Title: Olfactory bulb proteome of middle-aged wild-type female mice (1 to 227 of 3647)

Olfactory bulbs were taken from wild-type female mice aged 8 to 13 months and their proteins measured by label-free mass spectrometry. The olfactory bulb is the first relay station for smell in the forebrain.

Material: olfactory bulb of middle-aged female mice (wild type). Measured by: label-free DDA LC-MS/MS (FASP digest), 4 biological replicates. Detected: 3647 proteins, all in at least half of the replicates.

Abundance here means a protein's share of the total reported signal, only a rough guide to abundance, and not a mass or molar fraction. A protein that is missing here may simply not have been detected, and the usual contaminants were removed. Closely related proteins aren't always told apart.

rank	gene	protein	abundance (%)	detected_in
1	Ppia	Peptidyl-prolyl cis-trans isomerase A	2.2	4/4
2	Atp5f1b	ATP synthase F(1) complex catalytic subunit beta, mitochondrial	2	4/4
3	Dpysl2	Dihydropyrimidinase-related protein 2	2	4/4
4	Ckb	Creatine kinase B-type	1.8	4/4
5	Gapdh	Glyceraldehyde-3-phosphate dehydrogenase	1.8	4/4
6	Atp1a3	Sodium/potassium-transporting ATPase subunit alpha-3	1.6	4/4
7	Stxbp1	Syntaxin-binding protein 1	1.4	4/4
8	Glul	Glutamine synthetase	1.4	4/4
9	Eno1	Alpha-enolase	1.2	4/4
10	Mdh2	Malate dehydrogenase, mitochondrial	0.97	4/4
11	Syn1	Synapsin-1	0.9	4/4
12	Atp1a1	Sodium/potassium-transporting ATPase subunit alpha-1	0.82	4/4
13	Cltc	Clathrin heavy chain 1	0.77	4/4
14	Ywhag	14-3-3 protein gamma	0.77	4/4
15	Mdh1	Malate dehydrogenase, cytoplasmic	0.76	4/4
16	Pkm	Pyruvate kinase PKM	0.75	4/4
17	Ywhah	14-3-3 protein eta	0.72	4/4
18	Ldhb	L-lactate dehydrogenase B chain	0.71	4/4
19	Aco2	Aconitate hydratase, mitochondrial	0.7	4/4
20	Pgam1	Phosphoglycerate mutase 1	0.66	4/4
21	Tpi1	Triosephosphate isomerase	0.64	4/4
22	Plp1	Myelin proteolipid protein	0.58	4/4
23	Ywhaq	14-3-3 protein theta	0.54	4/4
24	Atp6v1a	V-type proton ATPase catalytic subunit A	0.53	4/4
25	Ywhaz	14-3-3 protein zeta/delta	0.53	4/4
26	Atp1a2	Sodium/potassium-transporting ATPase subunit alpha-2	0.53	4/4
27	Ywhab	14-3-3 protein beta/alpha	0.51	4/4
28	Cox5a	Cytochrome c oxidase subunit 5A, mitochondrial	0.5	4/4
29	Gnb1	Guanine nucleotide-binding protein G(I)/G(S)/G(T) subunit beta-1	0.49	4/4
30	Map1a	Microtubule-associated protein 1A	0.49	4/4
31	Hspd1	60 kDa heat shock protein, mitochondrial	0.49	4/4
32	Vcp	Transitional endoplasmic reticulum ATPase	0.47	4/4
33	Sptbn1	Spectrin beta chain, non-erythrocytic 1	0.46	4/4
34	Gnao1	Guanine nucleotide-binding protein G(o) subunit alpha	0.46	4/4
35	Pgk1	Phosphoglycerate kinase 1	0.45	4/4
36	Atp6v1b2	V-type proton ATPase subunit B, brain isoform	0.42	4/4
37	Aldoa	Fructose-bisphosphate aldolase A	0.41	4/4
38	Slc1a2	Excitatory amino acid transporter 2	0.4	4/4
39	Hnrnpa2b1	Heterogeneous nuclear ribonucleoproteins A2/B1	0.4	4/4
40	Glud1	Glutamate dehydrogenase 1, mitochondrial	0.39	4/4
41	Uqcrc2	Cytochrome b-c1 complex subunit 2, mitochondrial	0.38	4/4
42	Slc25a5	ADP/ATP translocase 2	0.38	4/4
43	Atp6v1e1	V-type proton ATPase subunit E 1	0.37	4/4
44	Vim	Vimentin	0.37	4/4
45	Snap25	Synaptosomal-associated protein 25	0.37	4/4
46	Tubb4b	Tubulin beta-4B chain	0.36	4/4
47	Cnp	2',3'-cyclic-nucleotide 3'-phosphodiesterase	0.36	4/4
48	Got1	Aspartate aminotransferase, cytoplasmic	0.35	4/4
49	H4c1	Histone H4	0.35	4/4
50	Map1b	Microtubule-associated protein 1B	0.35	4/4
51	H1-0	Histone H1.0	0.34	4/4
52	Ywhae	14-3-3 protein epsilon	0.34	4/4
53	Tubb3	Tubulin beta-3 chain	0.34	4/4
54	Tubb2a	Tubulin beta-2A chain	0.34	4/4
55	Cox6c	Cytochrome c oxidase subunit 6C	0.33	4/4
56	Gdi1	Rab GDP dissociation inhibitor alpha	0.33	4/4
57	Ckmt1	Creatine kinase U-type, mitochondrial	0.32	4/4
58	Vamp2	Vesicle-associated membrane protein 2	0.32	4/4
59	Aldoc	Fructose-bisphosphate aldolase C	0.32	4/4
60	Nefl	Neurofilament light polypeptide	0.31	4/4
61	Sv2a	Synaptic vesicle glycoprotein 2A	0.31	4/4
62	Hnrnpa1	Heterogeneous nuclear ribonucleoprotein A1	0.31	4/4
63	Ndufs1	NADH-ubiquinone oxidoreductase 75 kDa subunit, mitochondrial	0.31	4/4
64	Uqcrc1	Cytochrome b-c1 complex subunit 1, mitochondrial	0.31	4/4
65	Hk1	Hexokinase-1	0.31	4/4
66	H1-4	Histone H1.4	0.3	4/4
67	Dync1h1	Cytoplasmic dynein 1 heavy chain 1	0.29	4/4
68	Nsf	Vesicle-fusing ATPase	0.29	4/4
69	Uchl1	Ubiquitin carboxyl-terminal hydrolase isozyme L1	0.28	4/4
70	Slc25a3	Solute carrier family 25 member 3	0.28	4/4
71	Nefm	Neurofilament medium polypeptide	0.28	4/4
72	Tkt	Transketolase	0.27	4/4
73	Atp5pd	ATP synthase peripheral stalk subunit d, mitochondrial	0.26	4/4
74	Hnrnpu	Heterogeneous nuclear ribonucleoprotein U	0.25	4/4
75	Pacsin1	Protein kinase C and casein kinase substrate in neurons protein 1	0.25	4/4
76	Map2	Microtubule-associated protein 2	0.25	4/4
77	Hint1	Adenosine 5'-monophosphoramidase HINT1	0.24	4/4
78	Hspa9	Stress-70 protein, mitochondrial	0.23	4/4
79	Ina	Alpha-internexin	0.23	4/4
80	Scrn1	Secernin-1	0.23	4/4
81	Slc25a4	ADP/ATP translocase 1	0.22	4/4
82	Pdha1	Pyruvate dehydrogenase E1 component subunit alpha, somatic form, mitochondrial	0.22	4/4
83	Lmnb1	Lamin-B1	0.22	4/4
84	Pcdh9	Protocadherin 9	0.21	2/4
85	Thy1	Thy-1 membrane glycoprotein	0.21	4/4
86	Cs	Citrate synthase, mitochondrial	0.21	4/4
87	Prdx2	Peroxiredoxin-2	0.21	4/4
88	Hnrnpm	Heterogeneous nuclear ribonucleoprotein M	0.2	4/4
89	Got2	Aspartate aminotransferase, mitochondrial	0.2	4/4
90	Phb1	Prohibitin 1	0.2	4/4
91	Hsp90ab1	Heat shock protein HSP 90-beta	0.2	4/4
92	Ak1	Adenylate kinase isoenzyme 1	0.2	4/4
93	Slc6a11	Sodium- and chloride-dependent GABA transporter 3	0.19	4/4
94	Atp6v1g2	V-type proton ATPase subunit G 2	0.19	4/4
95	Tubb5	Tubulin beta-5 chain	0.19	4/4
96	Camk2a	Calcium/calmodulin-dependent protein kinase type II subunit alpha	0.19	4/4
97	Omp	Olfactory marker protein	0.19	4/4
98	Pdxk	Pyridoxal kinase	0.19	4/4
99	Pdhb	Pyruvate dehydrogenase E1 component subunit beta, mitochondrial	0.19	4/4
100	Cfl1	Cofilin-1	0.19	4/4
101	Ppp2r1a	Serine/threonine-protein phosphatase 2A 65 kDa regulatory subunit A alpha isoform	0.19	4/4
102	Ddah1	N(G),N(G)-dimethylarginine dimethylaminohydrolase 1	0.18	4/4
103	Tubb4a	Tubulin beta-4A chain	0.18	4/4
104	Cox6a1	Cytochrome c oxidase subunit 6A1, mitochondrial	0.18	4/4
105	Atp1b1	Sodium/potassium-transporting ATPase subunit beta-1	0.18	4/4
106	Dlat	Dihydrolipoyllysine-residue acetyltransferase component of pyruvate dehydrogenase complex, mitochondrial	0.18	4/4
107	Eno2	Gamma-enolase	0.17	4/4
108	Dpysl5	Dihydropyrimidinase-related protein 5	0.17	4/4
109	Acat1	Acetyl-CoA acetyltransferase, mitochondrial	0.17	4/4
110	Sdha	Succinate dehydrogenase [ubiquinone] flavoprotein subunit, mitochondrial	0.17	4/4
111	Dld	Dihydrolipoyl dehydrogenase, mitochondrial	0.17	4/4
112	Amph	Amphiphysin	0.17	4/4
113	Gpi	Glucose-6-phosphate isomerase	0.17	4/4
114	Cox4i1	Cytochrome c oxidase subunit 4 isoform 1, mitochondrial	0.17	4/4
115	Prkca	Protein kinase C alpha type	0.17	4/4
116	Epb41l3	Band 4.1-like protein 3	0.17	4/4
117	Camk2b	Calcium/calmodulin-dependent protein kinase type II subunit beta	0.17	4/4
118	Tppp	Tubulin polymerization-promoting protein	0.17	4/4
119	Hspa8	Heat shock cognate 71 kDa protein	0.17	4/4
120	Pebp1	Phosphatidylethanolamine-binding protein 1	0.16	4/4
121	Rdx	Radixin	0.16	3/4
122	Idh3a	Isocitrate dehydrogenase [NAD] subunit alpha, mitochondrial	0.16	4/4
123	Atp6v0a1	V-type proton ATPase 116 kDa subunit a 1	0.16	4/4
124	Uba1	Ubiquitin-like modifier-activating enzyme 1	0.15	4/4
125	Matr3	Matrin-3	0.15	4/4
126	Cox6b1	Cytochrome c oxidase subunit 6B1	0.15	4/4
127	Efhd2	EF-hand domain-containing protein D2	0.15	4/4
128	Pfn2	Profilin-2	0.14	4/4
129	Rab3a	Ras-related protein Rab-3A	0.14	4/4
130	Hsp90aa1	Heat shock protein HSP 90-alpha	0.14	4/4
131	Sfxn3	Sideroflexin-3	0.14	4/4
132	Cend1	Cell cycle exit and neuronal differentiation protein 1	0.14	4/4
133	Cenpv	Centromere protein V	0.14	4/4
134	Atp5mf	ATP synthase F(0) complex subunit f, mitochondrial	0.14	4/4
135	Gfap	Glial fibrillary acidic protein	0.13	4/4
136	Ncdn	Neurochondrin	0.13	4/4
137	Uqcrfs1	Cytochrome b-c1 complex subunit Rieske, mitochondrial	0.13	4/4
138	Hnrnpc	Heterogeneous nuclear ribonucleoproteins C1/C2	0.13	4/4
139	Mtatp8	ATP synthase F(0) complex subunit 8	0.13	4/4
140	Atp5po	ATP synthase peripheral stalk subunit OSCP, mitochondrial	0.13	4/4
141	Mapk1	Mitogen-activated protein kinase 1	0.13	4/4
142	Stmn1	Stathmin	0.13	4/4
143	Bsn	Protein bassoon	0.13	4/4
144	Snap91	Clathrin coat assembly protein AP180	0.13	4/4
145	Syn2	Synapsin-2	0.13	4/4
146	Lrba	Lipopolysaccharide-responsive and beige-like anchor protein	0.13	4/4
147	Aldh5a1	Succinate-semialdehyde dehydrogenase, mitochondrial	0.13	4/4
148	H1-5	Histone H1.5	0.12	4/4
149	Stx1b	Syntaxin-1B	0.12	4/4
150	Snca	Alpha-synuclein	0.12	4/4
151	Prdx5	Peroxiredoxin-5, mitochondrial	0.11	4/4
152	Sfpq	Splicing factor, proline- and glutamine-rich	0.11	4/4
153	Atp2b1	Plasma membrane calcium-transporting ATPase 1	0.11	4/4
154	Atp6v1d	V-type proton ATPase subunit D	0.11	4/4
155	Ppp1r9b	Neurabin-2	0.11	4/4
156	Shroom2	Protein Shroom2	0.11	4/4
157	Icam5	Intercellular adhesion molecule 5	0.11	4/4
158	H1-1	Histone H1.1	0.11	4/4
159	Usp5	Ubiquitin carboxyl-terminal hydrolase 5	0.11	4/4
160	H1-3	Histone H1.3	0.11	4/4
161	Npm1	Nucleophosmin	0.1	4/4
162	Aak1	AP2-associated protein kinase 1	0.1	4/4
163	Gdi2	Rab GDP dissociation inhibitor beta	0.1	4/4
164	Lmnb2	Lamin-B2	0.1	4/4
165	Ube2v2	Ubiquitin-conjugating enzyme E2 variant 2	0.1	4/4
166	Slc32a1	Vesicular inhibitory amino acid transporter	0.1	4/4
167	Ndufv1	NADH dehydrogenase [ubiquinone] flavoprotein 1, mitochondrial	0.1	4/4
168	Fabp7	Fatty acid-binding protein, brain	0.1	4/4
169	Igsf8	Immunoglobulin superfamily member 8	0.1	4/4
170	Ogdh	2-oxoglutarate dehydrogenase complex component E1	0.1	4/4
171	Pfkm	ATP-dependent 6-phosphofructokinase, muscle type	0.1	4/4
172	Pdia3	Protein disulfide-isomerase A3	0.099	4/4
173	Lmna	Prelamin-A/C	0.099	4/4
174	Pc	Pyruvate carboxylase, mitochondrial	0.098	4/4
175	Sod1	Superoxide dismutase [Cu-Zn]	0.097	4/4
176	Phgdh	D-3-phosphoglycerate dehydrogenase	0.097	4/4
177	Uqcrh	Cytochrome b-c1 complex subunit 6, mitochondrial	0.094	4/4
178	Sptbn2	Spectrin beta chain	0.094	4/4
179	Coro1b	Coronin-1B	0.094	4/4
180	Rpl8	Large ribosomal subunit protein uL2	0.093	4/4
181	Gng4	Guanine nucleotide-binding protein G(I)/G(S)/G(O) subunit gamma-4	0.093	4/4
182	Arhgdia	Rho GDP-dissociation inhibitor 1	0.092	4/4
183	Erh	Enhancer of rudimentary homolog	0.091	4/4
184	Rpl4	Large ribosomal subunit protein uL4	0.091	4/4
185	Cycs	Cytochrome c, somatic	0.09	4/4
186	Calm1	Calmodulin	0.09	4/4
187	Pfkp	ATP-dependent 6-phosphofructokinase, platelet type	0.09	4/4
188	Cotl1	Coactosin-like protein	0.089	4/4
189	Ppp3ca	Protein phosphatase 3 catalytic subunit alpha	0.089	4/4
190	Abat	4-aminobutyrate aminotransferase, mitochondrial	0.089	4/4
191	Ppm1e	Protein phosphatase 1E	0.089	4/4
192	Ncan	Neurocan core protein	0.089	4/4
193	Sucla2	Succinate--CoA ligase [ADP-forming] subunit beta, mitochondrial	0.088	4/4
194	Atp5pb	ATP synthase peripheral stalk subunit b, mitochondrial	0.087	4/4
195	Hspa4l	Heat shock 70 kDa protein 4L	0.085	4/4
196	Fscn1	Fascin	0.085	4/4
197	Cirbp	Cold-inducible RNA-binding protein	0.085	4/4
198	Cltb	Clathrin light chain B	0.085	4/4
199	Hp1bp3	Heterochromatin protein 1-binding protein 3	0.084	4/4
200	Rnpep	Aminopeptidase B	0.083	4/4
201	Ndufa7	NADH dehydrogenase [ubiquinone] 1 alpha subcomplex subunit 7	0.083	4/4
202	Hsph1	Heat shock protein 105 kDa	0.082	4/4
203	Dpysl4	Dihydropyrimidinase-related protein 4	0.082	4/4
204	Sh3gl2	Endophilin-A1	0.082	4/4
205	Hspe1	10 kDa heat shock protein, mitochondrial	0.081	4/4
206	Mtco2	Cytochrome c oxidase subunit 2	0.081	4/4
207	Eef2	Elongation factor 2	0.081	4/4
208	Vdac2	Non-selective voltage-gated ion channel VDAC2	0.081	4/4
209	Rpl29	Large ribosomal subunit protein eL29	0.081	4/4
210	Cct2	T-complex protein 1 subunit beta	0.08	4/4
211	Eef1a1	Elongation factor 1-alpha 1	0.08	4/4
212	Rpl13	Large ribosomal subunit protein eL13	0.08	4/4
213	Cct4	T-complex protein 1 subunit delta	0.08	4/4
214	Nefh	Neurofilament heavy polypeptide	0.08	4/4
215	Hspa4	Heat shock 70 kDa protein 4	0.08	4/4
216	Cpne6	Copine-6	0.079	4/4
217	Taldo1	Transaldolase	0.079	4/4
218	Gatd3	Glutamine amidotransferase-like class 1 domain-containing protein 3, mitochondrial	0.078	4/4
219	Uqcrq	Cytochrome b-c1 complex subunit 8	0.078	4/4
220	Fkbp1a	Peptidyl-prolyl cis-trans isomerase FKBP1A	0.076	4/4
221	Gstp1/Gstp2	Glutathione S-transferase P 1	0.076	4/4
222	Zc2hc1a	Zinc finger C2HC domain-containing protein 1A	0.076	4/4
223	Sipa1l1	Signal-induced proliferation-associated 1-like protein 1	0.075	4/4
224	Gnb2	Guanine nucleotide-binding protein G(I)/G(S)/G(T) subunit beta-2	0.075	4/4
225	Ddx5	Probable ATP-dependent RNA helicase DDX5	0.075	4/4
226	Ap2m1	AP-2 complex subunit mu	0.074	4/4
227	Stip1	Stress-induced-phosphoprotein 1	0.074	4/4

The most abundant proteins include glycolytic and mitochondrial enzymes, Na+/K+-ATPase alpha subunits and synaptic proteins such as syntaxin-binding protein 1, synapsin-1 and SNAP-25. Glial markers are also well represented, including glutamine synthetase and the glutamate transporter EAAT2 from astrocytes and the myelin proteins PLP1 and CNPase.